DG 30:3

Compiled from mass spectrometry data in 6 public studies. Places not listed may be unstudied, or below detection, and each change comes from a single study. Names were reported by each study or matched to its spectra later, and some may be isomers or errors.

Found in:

- blood plasma (Homo sapiens) — 1 study
- blood serum (Homo sapiens) — 1 study
- kidney (Mus musculus) — 1 study
- blood plasma (Rattus norvegicus) — 1 study
- distal colon (Rattus norvegicus) — 1 study
- colon (Rattus norvegicus) — 1 study
- intestinal neoplasm (Rattus norvegicus) — 1 study

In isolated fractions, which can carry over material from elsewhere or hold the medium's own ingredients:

- corpus luteum, lipid droplets (Bos taurus) — 1 study